## Naringenin 7-glucoside

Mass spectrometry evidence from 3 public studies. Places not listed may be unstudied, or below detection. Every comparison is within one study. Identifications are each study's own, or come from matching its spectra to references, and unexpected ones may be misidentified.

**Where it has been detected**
* inflorescence (Arabidopsis thaliana); 1 study
* root (Arabidopsis thaliana); 1 study
* fruit (Phoenix dactylifera); 1 study

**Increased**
* human K562 cells | 1000 nM methotrexate (24 h) vs vehicle | 1.7-fold (n=10)